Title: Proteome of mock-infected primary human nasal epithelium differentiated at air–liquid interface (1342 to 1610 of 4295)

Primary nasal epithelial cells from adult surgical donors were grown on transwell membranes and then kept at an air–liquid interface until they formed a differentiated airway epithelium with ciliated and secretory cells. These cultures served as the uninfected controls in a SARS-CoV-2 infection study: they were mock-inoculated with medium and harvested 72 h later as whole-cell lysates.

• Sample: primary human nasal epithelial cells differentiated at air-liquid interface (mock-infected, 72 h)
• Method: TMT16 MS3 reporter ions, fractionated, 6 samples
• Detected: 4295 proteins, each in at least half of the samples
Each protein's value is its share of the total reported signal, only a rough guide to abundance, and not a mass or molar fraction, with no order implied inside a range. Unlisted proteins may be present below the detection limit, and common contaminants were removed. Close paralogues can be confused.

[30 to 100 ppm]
Gene name,Accession,Protein
ABCC1,P33527,Multidrug resistance-associated protein 1
ACAD9,Q9H845,"Complex I assembly factor ACAD9, mitochondrial"
ACAT2,Q9BWD1,"Acetyl-CoA acetyltransferase, cytosolic"
ACOX3,O15254,Peroxisomal acyl-coenzyme A oxidase 3
ACP2,P11117,Lysosomal acid phosphatase
ACTL6A,O96019,Actin-like protein 6A
AGPS,O00116,"Alkyldihydroxyacetonephosphate synthase, peroxisomal"
AKAP9,Q99996,A-kinase anchor protein 9
ALDH5A1,P51649,"Succinate-semialdehyde dehydrogenase, mitochondrial"
ANP32E,Q9BTT0,Acidic leucine-rich nuclear phosphoprotein 32 family member E
AP1G1,O43747,AP-1 complex subunit gamma-1
APIP,Q96GX9,Methylthioribulose-1-phosphate dehydratase
APOL2,Q9BQE5,Apolipoprotein L2
ARHGDIB,P52566,Rho GDP-dissociation inhibitor 2
ARL6,Q9H0F7,ADP-ribosylation factor-like protein 6
ARL8B,Q9NVJ2,ADP-ribosylation factor-like protein 8B
ARMT1,Q9H993,Damage-control phosphatase ARMT1
ARPC1A,Q92747,Actin-related protein 2/3 complex subunit 1A
ARSA,P15289,Arylsulfatase A
ASL,P04424,Argininosuccinate lyase
BANF1,O75531,Barrier-to-autointegration factor
BROX,Q5VW32,BRO1 domain-containing protein BROX
C19orf53,Q9UNZ5,Leydig cell tumor 10 kDa protein homolog
CALU,O43852,Calumenin
CASP3,P42574,Caspase-3
CCDC124,Q96CT7,Coiled-coil domain-containing protein 124
CCDC13,Q8IYE1,Coiled-coil domain-containing protein 13
CCDC17,Q96LX7,Coiled-coil domain-containing protein 17
CCDC181,Q5TID7,Coiled-coil domain-containing protein 181
CCDC39,Q9UFE4,Coiled-coil domain-containing protein 39
CD47,Q08722,Leukocyte surface antigen CD47
CD55,P08174,Complement decay-accelerating factor
CDK1/CDK2/CDK3,P06493,Cyclin-dependent kinase 1
CEP290,O15078,Centrosomal protein of 290 kDa
CETN2,P41208,Centrin-2
CFAP70,Q5T0N1,Cilia- and flagella-associated protein 70
CHKB,Q9Y259,Choline/ethanolamine kinase
CHMP4A,Q9BY43,Charged multivesicular body protein 4a
CHMP5,Q9NZZ3,Charged multivesicular body protein 5
CLIP1,P30622,CAP-Gly domain-containing linker protein 1
CMBL,Q96DG6,Carboxymethylenebutenolidase homolog
COPG2,Q9UBF2,Coatomer subunit gamma-2
COPS2,P61201,COP9 signalosome complex subunit 2
COPS5,Q92905,COP9 signalosome complex subunit 5
CPSF7,Q8N684,Cleavage and polyadenylation specificity factor subunit 7
CRYL1,Q9Y2S2,Lambda-crystallin homolog
CRYZ,Q08257,Quinone oxidoreductase
CTSL,P07711,Procathepsin L
CYB5R2,Q6BCY4,NADH-cytochrome b5 reductase 2
CYP4B1,P13584,Cytochrome P450 4B1
DBT,P11182,"Lipoamide acyltransferase component of branched-chain alpha-keto acid dehydrogenase complex, mitochondrial"
DDX19A/DDX19B,Q9NUU7,ATP-dependent RNA helicase DDX19A
DDX23,Q9BUQ8,Probable ATP-dependent RNA helicase DDX23
DDX42,Q86XP3,ATP-dependent RNA helicase DDX42
DENR,O43583,Density-regulated protein
DERA,Q9Y315,Deoxyribose-phosphate aldolase
DHRS4,Q9BTZ2,Dehydrogenase/reductase SDR family member 4
DHRS9,Q9BPW9,Dehydrogenase/reductase SDR family member 9
DNAAF2,Q9NVR5,Protein kintoun
DNAH10,Q8IVF4,Dynein axonemal heavy chain 10
DNAH6,Q9C0G6,Dynein axonemal heavy chain 6
DNAJA2,O60884,DnaJ homolog subfamily A member 2
DNAJC7,Q99615,DnaJ homolog subfamily C member 7
DPYSL2,Q16555,Dihydropyrimidinase-related protein 2
DYNC1LI1,Q9Y6G9,Cytoplasmic dynein 1 light intermediate chain 1
DYNC1LI2,O43237,Cytoplasmic dynein 1 light intermediate chain 2
DYNLRB2,Q8TF09,Dynein light chain roadblock-type 2
DYNLT1,P63172,Dynein light chain Tctex-type 1
EDF1,O60869,Endothelial differentiation-related factor 1
EEA1,Q15075,Early endosome antigen 1
EIF2A,Q9BY44,Eukaryotic translation initiation factor 2A
EIF2S2,P20042,Eukaryotic translation initiation factor 2 subunit 2
EIF3F,O00303,Eukaryotic translation initiation factor 3 subunit F
EIF4G2,P78344,Eukaryotic translation initiation factor 4 gamma 2
EIF5,P55010,Eukaryotic translation initiation factor 5
EIF5B,O60841,Eukaryotic translation initiation factor 5B
ELOC,Q15369,Elongin-C
ENOSF1,Q7L5Y1,Mitochondrial enolase superfamily member 1
EPHX2,P34913,Bifunctional epoxide hydrolase 2
EPS8L2,Q9H6S3,Epidermal growth factor receptor kinase substrate 8-like protein 2
ERICH5,Q6P6B1,Glutamate-rich protein 5
ESYT1,Q9BSJ8,Extended synaptotagmin-1
ESYT2,A0FGR8,Extended synaptotagmin-2
ETFDH,Q16134,"Electron transfer flavoprotein-ubiquinone oxidoreductase, mitochondrial"
EXOSC8,Q96B26,Exosome complex component RRP43
FAHD1,Q6P587,"Oxaloacetate tautomerase FAHD1, mitochondrial"
FAM3C,Q92520,Protein FAM3C
FAM83H,Q6ZRV2,Protein FAM83H
FARSA,Q9Y285,Phenylalanine--tRNA ligase alpha subunit
FAU,P62861,Ubiquitin-like FUBI-ribosomal protein eS30 fusion protein
FBP1,P09467,"Fructose-1,6-bisphosphatase 1"
FBXW9,Q5XUX1,F-box/WD repeat-containing protein 9
FHL2,Q14192,Four and a half LIM domains protein 2
FKBP1A,P62942,Peptidyl-prolyl cis-trans isomerase FKBP1A
FKBP3,Q00688,Peptidyl-prolyl cis-trans isomerase FKBP3
FKBP8,Q14318,Peptidyl-prolyl cis-trans isomerase FKBP8
FSCN1,Q16658,Fascin
FUBP3,Q96I24,Far upstream element-binding protein 3
GALNT2,Q10471,Polypeptide N-acetylgalactosaminyltransferase 2
GAR1,Q9NY12,H/ACA ribonucleoprotein complex subunit 1
GARS1,P41250,Glycine--tRNA ligase
GAS8,O95995,Dynein regulatory complex subunit 4
GBA1,P04062,Lysosomal acid glucosylceramidase
GBE1,Q04446,"1,4-alpha-glucan-branching enzyme"
GK/GK3,P32189,Glycerol kinase
GLA,P06280,Alpha-galactosidase A
GLRX3,O76003,Glutaredoxin-3
GMPPA,Q96IJ6,Mannose-1-phosphate guanylyltransferase regulatory subunit alpha
GNAS,P63092,Guanine nucleotide-binding protein G(s) subunit alpha isoforms short
GNB1,P62873,Guanine nucleotide-binding protein G(I)/G(S)/G(T) subunit beta-1
GORASP2,Q9H8Y8,Golgi reassembly-stacking protein 2
GRB2,P62993,Growth factor receptor-bound protein 2
H3C15,Q71DI3,Histone H3.2
HACD2,Q6Y1H2,Very-long-chain (3R)-3-hydroxyacyl-CoA dehydratase 2
HGS,O14964,Hepatocyte growth factor-regulated tyrosine kinase substrate
HIBADH,P31937,"3-hydroxyisobutyrate dehydrogenase, mitochondrial"
HMGB2,P26583,High mobility group protein B2
HMGN1,P05114,Non-histone chromosomal protein HMG-14
HNMT,P50135,Histamine N-methyltransferase
HNRNPH2,P55795,Heterogeneous nuclear ribonucleoprotein H2
HSD17B10,Q99714,3-hydroxyacyl-CoA dehydrogenase type-2
HSD17B8,Q92506,(3R)-3-hydroxyacyl-CoA dehydrogenase
IDI1,Q13907,Isopentenyl-diphosphate Delta-isomerase 1
IFI30,P13284,Gamma-interferon-inducible lysosomal thiol reductase
IGF2BP2,Q9Y6M1,Insulin-like growth factor 2 mRNA-binding protein 2
IK,Q13123,Protein Red
IL1RN,P18510,Interleukin-1 receptor antagonist protein
INIP,Q9NRY2,SOSS complex subunit C
IQGAP2,Q13576,Ras GTPase-activating-like protein IQGAP2
IRF6,O14896,Interferon regulatory factor 6
ITGA2,P17301,Integrin alpha-2
KIF2A,O00139,Kinesin-like protein KIF2A
KLK11,Q9UBX7,Kallikrein-11
LAMA3,Q16787,Laminin subunit alpha-3
LAMB3,Q13751,Laminin subunit beta-3
LONP1,P36776,"Lon protease homolog, mitochondrial"
LPP,Q93052,Lipoma-preferred partner
LSM6,P62312,U6 snRNA-associated Sm-like protein LSm6
MAN2B1,O00754,Lysosomal alpha-mannosidase
MAP1B,P46821,Microtubule-associated protein 1B
MCCC1,Q96RQ3,"Methylcrotonoyl-CoA carboxylase subunit alpha, mitochondrial"
MCU,Q8NE86,"Calcium uniporter protein, mitochondrial"
MGLL,Q99685,Monoglyceride lipase
MIPEP,Q99797,Mitochondrial intermediate peptidase
MRPL12,P52815,Large ribosomal subunit protein bL12m
MRPL9,Q9BYD2,Large ribosomal subunit protein bL9m
MTA2,O94776,Metastasis-associated protein MTA2
MYO1C,O00159,Unconventional myosin-Ic
NAPG,Q99747,Gamma-soluble NSF attachment protein
NAXE,Q8NCW5,NAD(P)H-hydrate epimerase
NDUFA12,Q9UI09,NADH dehydrogenase [ubiquinone] 1 alpha subcomplex subunit 12
NDUFB11,Q9NX14,"NADH dehydrogenase [ubiquinone] 1 beta subcomplex subunit 11, mitochondrial"
NDUFS7,O75251,"NADH dehydrogenase [ubiquinone] iron-sulfur protein 7, mitochondrial"
NFKB1,P19838,Nuclear factor NF-kappa-B p105 subunit
NHERF2,Q15599,Na(+)/H(+) exchange regulatory cofactor NHE-RF2
NHSL3,Q9P206,NHS-like protein 3
NIF3L1,Q9GZT8,NIF3-like protein 1
NIT1,Q86X76,Deaminated glutathione amidase
NMT1,P30419,Glycylpeptide N-tetradecanoyltransferase 1
NSUN2,Q08J23,RNA cytosine C(5)-methyltransferase NSUN2
NT5DC1,Q5TFE4,5'-nucleotidase domain-containing protein 1
NUP205,Q92621,Nuclear pore complex protein Nup205
OPTN,Q96CV9,Optineurin
PABPC4,Q13310,Polyadenylate-binding protein 4
PAICS,P22234,Bifunctional phosphoribosylaminoimidazole carboxylase/phosphoribosylaminoimidazole succinocarboxamide synthetase
PALLD,Q8WX93,Palladin
PC,P11498,"Pyruvate carboxylase, mitochondrial"
PDAP1,Q13442,28 kDa heat- and acid-stable phosphoprotein
PDCD6,O75340,Programmed cell death protein 6
PDXDC1,Q6P996,Pyridoxal-dependent decarboxylase domain-containing protein 1
PEPD,P12955,Xaa-Pro dipeptidase
PGRMC2,O15173,Membrane-associated progesterone receptor component 2
PIERCE1,Q5BN46,Piercer of microtubule wall 1 protein
PIR,O00625,Pirin
PITPNB,P48739,Phosphatidylinositol transfer protein beta isoform
PLD3,Q8IV08,5'-3' exonuclease PLD3
PLEKHA5,Q9HAU0,Pleckstrin homology domain-containing family A member 5
POC5,Q8NA72,Centrosomal protein POC5
PPCS,Q9HAB8,Phosphopantothenate--cysteine ligase
PPME1,Q9Y570,Protein phosphatase methylesterase 1
PPP3CA,Q08209,Protein phosphatase 3 catalytic subunit alpha
PROM1,O43490,Prominin-1
PRPF40A,O75400,Pre-mRNA-processing factor 40 homolog A
PRRC2C,Q9Y520,Protein PRRC2C
PSAP,P07602,Prosaposin
PSMB2,P49721,Proteasome subunit beta type-2
PSMD14,O00487,26S proteasome non-ATPase regulatory subunit 14
PSMD9,O00233,26S proteasome non-ATPase regulatory subunit 9
PTGES2,Q9H7Z7,Prostaglandin E synthase 2
PUF60,Q9UHX1,Poly(U)-binding-splicing factor PUF60
PURB,Q96QR8,Transcriptional regulator protein Pur-beta
PXN,P49023,Paxillin
RAB1B/RAB1C,Q9H0U4,Ras-related protein Rab-1B
RAB35,Q15286,Ras-related protein Rab-35
RAB5B,P61020,Ras-related protein Rab-5B
RAB5C,P51148,Ras-related protein Rab-5C
RABL2B/RABL2A,Q9UNT1,Rab-like protein 2B
RAD23A,P54725,UV excision repair protein RAD23 homolog A
RBM10,P98175,RNA-binding protein 10
RBM25,P49756,RNA-binding protein 25
RBM39,Q14498,RNA-binding protein 39
RBM4,Q9BWF3,RNA-binding protein 4
RCN2,Q14257,Reticulocalbin-2
RP1,P56715,Oxygen-regulated protein 1
RPGRIP1L,Q68CZ1,Protein fantom
RPL37A,P61513,Large ribosomal subunit protein eL43
RPS6KA1,Q15418,Ribosomal protein S6 kinase alpha-1
RPS6KA3,P51812,Ribosomal protein S6 kinase alpha-3
RRAD,P55042,GTP-binding protein RAD
RSPH14,Q9UHP6,Radial spoke head 14 homolog
S100A10,P60903,Protein S100-A10
S100A14,Q9HCY8,Protein S100-A14
S100A2,P29034,Protein S100-A2
SAE1,Q9UBE0,SUMO-activating enzyme subunit 1
SARG,Q9BW04,Specifically androgen-regulated gene protein
SART3,Q15020,"Spliceosome associated factor 3, U4/U6 recycling protein"
SEC13,P55735,Protein SEC13 homolog
SEC23B,Q15437,Protein transport protein Sec23B
SEC24C,P53992,Protein transport protein Sec24C
SF3B6,Q9Y3B4,Splicing factor 3B subunit 6
SFXN3,Q9BWM7,Sideroflexin-3
SGSH,P51688,N-sulphoglucosamine sulphohydrolase
SH3GL1/SH3GL2,Q99961,Endophilin-A2
SIRT5,Q9NXA8,"NAD-dependent protein deacylase sirtuin-5, mitochondrial"
SLC12A2,P55011,Solute carrier family 12 member 2
SLC15A2,Q16348,Solute carrier family 15 member 2
SLTM,Q9NWH9,SAFB-like transcription modulator
SMARCA5,O60264,SWI/SNF-related matrix-associated actin-dependent regulator of chromatin subfamily A member 5
SMC1A,Q14683,Structural maintenance of chromosomes protein 1A
SMU1,Q2TAY7,WD40 repeat-containing protein SMU1
SNRPD1,P62314,Small nuclear ribonucleoprotein Sm D1
SNU13,P55769,NHP2-like protein 1
SNX3,O60493,Sorting nexin-3
SPACA9,Q96E40,Sperm acrosome-associated protein 9
SPR,P35270,Sepiapterin reductase
SPTLC1,O15269,Serine palmitoyltransferase 1
SRP68,Q9UHB9,Signal recognition particle subunit SRP68
SRSF5,Q13243,Serine/arginine-rich splicing factor 5
SRSF9,Q13242,Serine/arginine-rich splicing factor 9
STING1,Q86WV6,Stimulator of interferon genes protein
STT3B,Q8TCJ2,Dolichyl-diphosphooligosaccharide--protein glycosyltransferase subunit STT3B
TAP2,Q03519,Antigen peptide transporter 2
TBCB,Q99426,Tubulin-folding cofactor B
TEKT3,Q9BXF9,Tektin-3
THYN1,Q9P016,Thymocyte nuclear protein 1
TIMM44,O43615,Mitochondrial import inner membrane translocase subunit TIM44
TMC5,Q6UXY8,Transmembrane channel-like protein 5
TMEM205,Q6UW68,Transmembrane protein 205
TMTC3,Q6ZXV5,Protein O-mannosyl-transferase TMTC3
TRA2A,Q13595,Transformer-2 protein homolog alpha
TSG101,Q99816,Tumor susceptibility gene 101 protein
TSPAN1,O60635,Tetraspanin-1
TTLL12,Q14166,Tubulin--tyrosine ligase-like protein 12
UBE2I,P63279,SUMO-conjugating enzyme UBC9
UBR4,Q5T4S7,E3 ubiquitin-protein ligase UBR4
UCHL3,P15374,Ubiquitin carboxyl-terminal hydrolase isozyme L3
USP14,P54578,Ubiquitin carboxyl-terminal hydrolase 14
USP7,Q93009,Ubiquitin carboxyl-terminal hydrolase 7
UTRN,P46939,Utrophin
VPS4B,O75351,Vacuolar protein sorting-associated protein 4B
WASF2,Q9Y6W5,Actin-binding protein WASF2
WDR35,Q9P2L0,WD repeat-containing protein 35
WFDC2,Q14508,WAP four-disulfide core domain protein 2
YBX1,P67809,Y-box-binding protein 1
YTHDF2,Q9Y5A9,YTH domain-containing family protein 2
ZC2HC1A,Q96GY0,Zinc finger C2HC domain-containing protein 1A
ZC3H18,Q86VM9,Zinc finger CCCH domain-containing protein 18
ZRANB2,O95218,Zinc finger Ran-binding domain-containing protein 2
ZZEF1,O43149,Zinc finger ZZ-type and EF-hand domain-containing protein 1